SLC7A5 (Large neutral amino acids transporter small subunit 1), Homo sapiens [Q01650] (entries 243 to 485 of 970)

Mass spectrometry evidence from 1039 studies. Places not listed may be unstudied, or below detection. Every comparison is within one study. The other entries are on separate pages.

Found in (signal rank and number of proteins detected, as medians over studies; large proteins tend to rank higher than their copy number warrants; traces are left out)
• alveolar type 2 epithelial cells | no. 1100 of 2600 (1 study)
• frontal cortex | no. 1300 of 4100 (3 studies, 1100 to 3600)
• mesangial cells | no. 1700 of 6800 (1 study)
• Calu-3 cells (Homo sapiens with Severe acute respiratory syndrome coronavirus 2) | no. 1800 of 7400 (4 studies, 760 to 2900)
• gastric cancer cell lines | no. 1800 of 7500 (1 study)
• BEAS-2B cells | no. 1000 of 2500 (3 studies, 410 to 1100)
• HEK293T cells | no. 1600 of 5600 (32 studies, middle half 1200 to 2200)
• 143B cells | no. 1400 of 4500 (1 study)
• fibroblasts | no. 1600 of 5700 (6 studies, 1200 to 4300)
• H4 cells | no. 1500 of 5100 (1 study)
• high-grade glioma | no. 1500 of 4600 (1 study)
• CD4+ T cells | no. 1900 of 7700 (2 studies, 570 to 3200)
• cytotrophoblast progenitor cells | no. 1200 of 2900 (1 study)
• HPAF-II cells | no. 1100 of 2700 (3 studies, 1000 to 2500)
• U1 cells (Homo sapiens with Human immunodeficiency virus 1) | no. 1800 of 6400 (1 study)
• AMO-1 cells | no. 1400 of 3900 (2 studies, 1100 to 1600)
• DKFZ-BT40 cells | no. 1600 of 5600 (1 study)
• T-ALL cells | no. 1500 of 4800 (2 studies, 900 to 2100)
• B-ALL cells | no. 940 of 1800 (1 study)
• RD cells | no. 1900 of 7700 (2 studies, 940 to 2900)
• ReN-derived astrocytes | no. 1100 of 2300 (1 study)
• MD55A3 cells | no. 2000 of 7700 (1 study)
• SK-N-BE(2)-C cells | no. 1500 of 4700 (1 study)
• bone marrow mesenchymal stromal cells | no. 1600 of 4800 (2 studies, 870 to 2300)
• MIA PaCa-2 cells | no. 1600 of 5100 (9 studies, middle half 1100 to 1700)
• THP-1 cells (Homo sapiens with Mycobacterium marinum) | no. 1300 of 3100 (1 study)
• SF188 cells | no. 1200 of 2800 (1 study)
• colon organoids | no. 1700 of 5400 (2 studies, 1200 to 2100)
• temporal lobe | no. 1400 of 3800 (1 study)
• JeKo-1 cells | no. 1700 of 5500 (1 study)
• white matter | no. 1400 of 3600 (1 study)
• PL45 cells | no. 1100 of 2500 (1 study)
• induced neurons | no. 1700 of 5400 (4 studies, 1400 to 2200)
• dermal fibroblasts | no. 1800 of 5700 (8 studies, middle half 1600 to 2300)
• HMEC-1 cells | no. 1300 of 3300 (1 study)
• MDA-MB-231 cells | no. 1600 of 4600 (34 studies, middle half 920 to 2000)
• EBC-1 cells | no. 2000 of 7100 (1 study)
• KG-1a cells | no. 1800 of 6000 (1 study)
• Panc-1 cells | no. 1900 of 6600 (5 studies, 700 to 2700)
• epithelial cells | no. 1300 of 2900 (1 study)
• Caco-2 cells (Homo sapiens with Severe acute respiratory syndrome coronavirus 2) | no. 1700 of 5200 (3 studies, 1700 to 1800)
• Ewing sarcoma xenograft tumors (Homo sapiens with Mus musculus) | no. 1800 of 5600 (1 study)
• iPSC-derived astrocytes (Homo sapiens with JC polyomavirus) | no. 2100 of 7600 (1 study)
• iPSC-derived astrocytes | no. 2000 of 6900 (3 studies, 900 to 2100)
• granulosa cells | no. 1500 of 4000 (4 studies, 1100 to 2500)
• urothelial tumor cells | no. 1500 of 3700 (1 study)
• Patu-T cells | no. 1300 of 2800 (1 study)
• cerebellum | no. 1500 of 3700 (4 studies, 940 to 1800)
• glioblastoma cells | no. 2000 of 6800 (4 studies, 1200 to 3200)
• SiHa cells | no. 920 of 1400 (1 study)
• BT-20 cells | no. 1900 of 6000 (2 studies, 1600 to 2200)
• cerebral organoids | no. 1900 of 6100 (5 studies, 1200 to 2900)
• placental villi | no. 1400 of 3200 (1 study)
• CD8+ T cell clones | no. 1300 of 2800 (1 study)
• placental villi (Homo sapiens with Zika virus) | no. 1400 of 3200 (1 study)
• iPSC-derived midbrain dopaminergic neurons | no. 2000 of 6800 (2 studies, 1100 to 3000)
• retinal pigment epithelium | no. 2100 of 7100 (1 study)
• HEL92.1.7 cells | no. 1900 of 5800 (1 study)
• bone marrow mesenchymal progenitor cells | no. 1500 of 3500 (1 study)
• Caco-2 cells | no. 1700 of 4900 (4 studies, 610 to 3100)
• brain | no. 1700 of 4900 (4 studies, 1500 to 3500)
• lymphoma cell lines | no. 2400 of 9100 (1 study)
• OV81.2 cells | no. 2100 of 7200 (1 study)
• HaCaT cells (Homo sapiens with Human alphaherpesvirus 1) | no. 1900 of 5800 (1 study)
• skin fibroblasts | no. 1700 of 4400 (7 studies, 480 to 2500)
• MCF7 and T47D cells | no. 2200 of 7400 (1 study)
• HSMM-C3 cells | no. 1600 of 4100 (1 study)
• MDA-MB-415 cells | no. 1600 of 4000 (1 study)
• iPSC-derived midbrain progenitor cells | no. 2100 of 6700 (1 study)
• hepatic stellate cells | no. 2100 of 6400 (1 study)
• NCH82 cells | no. 1300 of 2600 (1 study)
• T-REx-293 cells | no. 2200 of 7100 (2 studies, 1100 to 3300)
• glioblastoma stem cells | no. 1400 of 2900 (2 studies, 950 to 1900)
• THP-1 cells | no. 1800 of 4800 (15 studies, middle half 1300 to 2300)
• lung adenocarcinoma cells | no. 2200 of 7100 (2 studies, 500 to 3900)
• RS4;11 cells | no. 2000 of 5800 (1 study)
• iPSC-derived cardiomyocytes | no. 1500 of 3300 (5 studies, 910 to 2100)
• K562 cells | no. 2100 of 6200 (18 studies, middle half 1200 to 2600)
• THP-1 macrophages | no. 1900 of 5200 (6 studies, 960 to 2300)
• Huh7 cells (Homo sapiens with Severe acute respiratory syndrome coronavirus 2) | no. 2300 of 7600 (1 study)
• HEK293 cells | no. 2000 of 6000 (36 studies, middle half 1400 to 2500)
• HL-60 cells | no. 2000 of 5700 (3 studies, 1600 to 2900)
• monocyte-derived macrophages | no. 2000 of 5800 (5 studies, 1200 to 3600)
• SupT1 cells | no. 1300 of 2300 (1 study)
• breast cell lines | no. 1300 of 2300 (1 study)
• KM12L4a cells | no. 2000 of 5600 (1 study)
• colon cancer cells | no. 2100 of 6100 (1 study)
• astrocytes (Homo sapiens with Severe acute respiratory syndrome coronavirus 2) | no. 2000 of 5600 (1 study)
• MEG-01 cells | no. 2300 of 7300 (2 studies, 2200 to 2400)
• SUM159PT cells | no. 2000 of 5500 (3 studies, 1200 to 3900)
• 293T cells | no. 2400 of 7600 (1 study)
• DAOY cells | no. 2300 of 7000 (1 study)
• midbrain organoids | no. 1800 of 4400 (2 studies, 520 to 3100)
• lung tumor | no. 2300 of 6800 (2 studies, 2000 to 2600)
• KG-1 cells | no. 2100 of 6000 (1 study)
• RKO cells | no. 2100 of 5900 (7 studies, 1500 to 4700)
• MEL202 R625G-DEG cells | no. 2500 of 7900 (1 study)
• 293T cells (Homo sapiens with Severe acute respiratory syndrome coronavirus 2) | no. 2500 of 7600 (1 study)
• esophagus | no. 1900 of 4600 (4 studies, 960 to 2900)
• MDA-MB-468 cells | no. 2300 of 6700 (3 studies, 1000 to 3600)
• NCI-H1568 cells | no. 2400 of 7200 (1 study)
• AsPC-1 cells | no. 1900 of 4600 (2 studies, 1500 to 2400)
• cardiac fibroblasts | no. 1800 of 3900 (1 study)
• hippocampal graft (Homo sapiens with Mus musculus) | no. 2500 of 7600 (1 study)
• pancreatic islets | no. 2400 of 6900 (1 study)
• bone marrow reticulocytes | no. 1200 of 1700 (1 study)
• embryoid bodies | no. 2000 of 4700 (1 study)
• 1321N1 cells | no. 3000 of 11000 (1 study)
• breast tumor | no. 2100 of 5400 (2 studies, 130 to 4100)
• SU-DIPGXIII cells | no. 1500 of 2600 (1 study)
• RPE1 cells | no. 1800 of 3800 (4 studies, 580 to 2900)
• melanoma tumor | no. 1500 of 2700 (1 study)
• astrocytes (Homo sapiens with Human immunodeficiency virus 1 with Severe acute respiratory syndrome coronavirus 2) | no. 2200 of 5600 (1 study)
• melanoma | no. 2500 of 7300 (3 studies, 1400 to 4500)
• ML-2 cells | no. 2200 of 5800 (1 study)
• hippocampus | no. 1900 of 4200 (3 studies, 1500 to 2300)
• HFF-1 cells (Homo sapiens with Monkeypox virus) | no. 1600 of 3000 (1 study)
• K029A cells | no. 2400 of 6600 (1 study)
• HCC1937 cells | no. 1900 of 4100 (1 study)
• KM12 cells | no. 2200 of 5500 (2 studies, 2100 to 2300)
• bronchial epithelial cells | no. 1800 of 3600 (2 studies, 580 to 3000)
• cervical squamous cell carcinoma cells | no. 2400 of 6300 (1 study)
• BJ-5ta cells | no. 2400 of 6400 (1 study)
• coronary artery smooth muscle cells | no. 1800 of 3600 (2 studies, 1700 to 1900)
• NALM-6 cells | no. 2700 of 8100 (1 study)
• choroid plexus organoids | no. 2400 of 6300 (1 study)
• skin | no. 1800 of 3800 (2 studies, 1700 to 2000)
• WaGa cells (Homo sapiens with Merkel cell polyomavirus) | no. 1900 of 4200 (1 study)
• osteosarcoma cells | no. 2500 of 7100 (1 study)
• tumor pericytes | no. 2200 of 5600 (1 study)
• HFF-1 cells | no. 2200 of 5400 (3 studies, 430 to 2600)
• neural stem cell spheroids | no. 1600 of 2600 (1 study)
• RT-112 cells | no. 1500 of 2600 (2 studies, 1400 to 1600)
• Kasumi-1 cells | no. 2000 of 4500 (3 studies, 500 to 3000)
• A1847 cells | no. 2000 of 4400 (1 study)
• oral squamous cell carcinoma | no. 2100 of 4600 (1 study)
• GAMG cells | no. 2600 of 7000 (2 studies, 1300 to 3800)
• HPAC cells | no. 1500 of 2400 (1 study)
• hematopoietic stem cells | no. 1800 of 3500 (1 study)
• iPSC-derived microglia | no. 2500 of 6700 (2 studies, 2200 to 2800)
• pancreatic cancer cell lines | no. 1800 of 3500 (1 study)
• IGROV1 cells | no. 2200 of 5200 (1 study)
• SH-SY5Y cells | no. 2700 of 7500 (13 studies, middle half 2100 to 3700)
• IMR-90 cells | no. 2700 of 7500 (1 study)
• embryonic stem cells | no. 2600 of 7100 (6 studies, 1100 to 4400)
• OCI-AML5 cells | no. 2400 of 5900 (1 study)
• ARPE-19 cells | no. 2500 of 6600 (2 studies, 1400 to 3700)
• proximal tubular epithelial cells | no. 2500 of 6400 (1 study)
• CFPAC-1 cells | no. 1500 of 2300 (1 study)
• PeTa cells | no. 1900 of 3700 (1 study)
• urothelial tumoroids | no. 2000 of 3800 (1 study)
• MOLT-4 cells | no. 2500 of 6100 (1 study)
• skin organoid epidermis | no. 2700 of 7100 (1 study)
• T2 cells | no. 2200 of 4700 (1 study)
• HUVEC | no. 3000 of 8500 (3 studies, 900 to 5400)
• RH36 cells | no. 2100 of 4300 (1 study)
• C3A cells | no. 1900 of 3400 (1 study)
• bone marrow stromal stem cells | no. 2000 of 3700 (1 study)
• BT-474 cells | no. 2900 of 8000 (2 studies, 1700 to 4200)
• C1R cells | no. 1600 of 2200 (1 study)
• cholangiocytes | no. 2800 of 7500 (1 study)
• lentoid bodies | no. 3100 of 8700 (1 study)
• adipose-derived stem cells | no. 1800 of 3100 (1 study)
• Hep3B2.1-7 cells | no. 2700 of 6600 (1 study)
• iPS cells | no. 2200 of 4300 (3 studies, 750 to 2200)
• H9 embryonic stem cells | no. 2200 of 4600 (1 study)
• SIG-M5 cells | no. 2600 of 5800 (1 study)
• germinal vesicle oocytes | no. 2600 of 6000 (1 study)
• NT2-D1 cells | no. 2300 of 4800 (1 study)
• WI-38 cells | no. 1700 of 2500 (1 study)
• HEK293 Flp-In cells | no. 3100 of 8400 (1 study)
• U251 cells | no. 2500 of 5400 (3 studies, 1400 to 3000)
• PL-21 cells | no. 2600 of 5700 (1 study)
• 2-cell embryo | no. 2600 of 6100 (1 study)
• EOL-1 cells | no. 2600 of 5900 (1 study)
• pancreatic duct-like organoids | no. 2400 of 5200 (2 studies, 2300 to 2600)
• brain microvascular endothelial cells | no. 2700 of 6300 (2 studies, 2500 to 3000)
• iPSC-derived macrophages | no. 2100 of 3700 (3 studies, 1300 to 2900)
• GP2d cells | no. 2700 of 6200 (1 study)
• HFFF2 cells | no. 2800 of 6700 (1 study)
• bone marrow mesenchymal stem cells | no. 2300 of 4400 (2 studies, 1100 to 3500)
• Expi293F cells | no. 2000 of 3400 (1 study)
• premotor cortex | no. 2100 of 3700 (1 study)
• SKM-1 cells | no. 2700 of 6000 (1 study)
• LGG275 astrocytoma cells | no. 2500 of 5300 (1 study)
• frontal lobe | no. 1900 of 3000 (1 study)
• enteroids | no. 2800 of 6300 (1 study)
• skeletal muscle myotubes | no. 2100 of 3600 (1 study)
• SGBS preadipocytes | no. 1800 of 2600 (1 study)
• telencephalic organoids | no. 2700 of 5900 (1 study)
• HFF-1 cells (Homo sapiens with Human betaherpesvirus 5) | no. 2500 of 5100 (1 study)
• SK-N-BE(2) cells (Homo sapiens with Human alphaherpesvirus 3) | no. 2700 of 5600 (1 study)
• HFFF2 cells (Homo sapiens with Human betaherpesvirus 5) | no. 2900 of 6800 (1 study)
• Huh7 cells (Homo sapiens with MERS coronavirus) | no. 3000 of 6900 (1 study)
• articular chondrocytes | no. 3000 of 7200 (1 study)
• trophoblast stem cells | no. 2400 of 4400 (1 study)
• liver sinusoidal endothelial cells | no. 3000 of 6800 (1 study)
• liver endothelial cells | no. 3300 of 8400 (1 study)
• cortical organoids | no. 2500 of 4900 (3 studies, 1400 to 2800)
• giant cell tumor of bone cells | no. 3100 of 7000 (1 study)
• ovarian clear cell carcinoma cells | no. 2900 of 6100 (1 study)
• parietal cortex | no. 2200 of 3700 (1 study)
• Burkitt lymphoma tumor | no. 2600 of 4900 (1 study)
• LS1034 cells | no. 3300 of 7900 (1 study)
• HCCLM3 cells | no. 2800 of 5800 (1 study)
• iPSC-derived cardiac cells | no. 3100 of 6800 (1 study)
• IMR-32 cells | no. 2100 of 3200 (1 study)
• neural stem cells | no. 3400 of 8400 (2 studies, 3000 to 3900)
• OVSAHO cells | no. 2600 of 5000 (1 study)
• liver metastasis | no. 3200 of 7000 (1 study)
• intestinal organoid monolayers (Homo sapiens with microbial community) | no. 3000 of 6300 (1 study)
• prefrontal cortex | no. 3500 of 8500 (1 study)
• AML cells | no. 2900 of 5800 (4 studies, 1100 to 4100)
• brain organoids (Homo sapiens with Oropouche virus) | no. 2800 of 5200 (1 study)
• SCaBER cells | no. 2800 of 5400 (1 study)
• MM.1S cells | no. 2900 of 5600 (8 studies, middle half 2500 to 3400)
• lymphoblastoid cells | no. 2400 of 3600 (2 studies, 1800 to 2900)
• SET-2 cells | no. 3000 of 5900 (1 study)
• PLB-985 cells | no. 3000 of 5900 (1 study)
• microglia | no. 3400 of 7200 (1 study)
• LM2 cells | no. 3400 of 7400 (1 study)
• ovarian carcinoma | no. 2600 of 4400 (1 study)
• UM-UC-3 cells | no. 2600 of 4100 (2 studies, 1800 to 3300)
• iPSC-derived myoblasts | no. 3000 of 5700 (1 study)
• SNU-423 cells | no. 3300 of 6600 (1 study)
• meibomian gland carcinoma cells | no. 2500 of 3800 (1 study)
• naive pluripotent stem cells | no. 2600 of 4300 (1 study)
• Mono-Mac-6 cells | no. 3100 of 6000 (1 study)
• SK-N-BE(2) cells | no. 3300 of 6600 (2 studies, 2600 to 3900)
• colorectal tumor | no. 4000 of 10000 (1 study)
• macrophages | no. 2500 of 3900 (1 study)
• bronchial epithelial cells (Homo sapiens with Severe acute respiratory syndrome-related coronavirus) | no. 3000 of 5400 (1 study)
• iPSC-derived cardioids | no. 2800 of 4600 (1 study)
• patient-derived glioblastoma cells | no. 2600 of 4100 (1 study)
• iPSC-derived podocytes | no. 2400 of 3400 (1 study)
• SD-1 cells | no. 3100 of 5700 (1 study)
• ES-2 cells | no. 2900 of 4800 (1 study)
• kidney tubular epithelial cells | no. 4000 of 9200 (1 study)
• fibroblasts (Homo sapiens with Murine respirovirus) | no. 3500 of 7300 (1 study)
• U-87 MG cells | no. 3700 of 7900 (2 studies, 1700 to 5700)
• HFFF-TERT fibroblasts (Homo sapiens with Human betaherpesvirus 5) | no. 3700 of 7800 (1 study)
• COR-L24 cells | no. 3900 of 8500 (1 study)
• foreskin fibroblasts | no. 3000 of 4900 (2 studies, 960 to 5000)